## Chlorocebus sabaeus COLGALT1 Collagen beta(1-O)galactosyltransferase 1

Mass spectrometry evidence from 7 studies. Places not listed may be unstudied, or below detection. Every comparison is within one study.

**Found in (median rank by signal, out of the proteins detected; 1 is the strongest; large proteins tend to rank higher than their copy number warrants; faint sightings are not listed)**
* Vero E6 cells (Chlorocebus sabaeus with Severe acute respiratory syndrome coronavirus 2) — rank 440 of 2900 (6 studies, 270 to 1500)
* COS-7 cells — rank 1000 of 7900 (1 study)
* Vero E6 cells — rank 930 of 5100 (2 studies, 420 to 1400)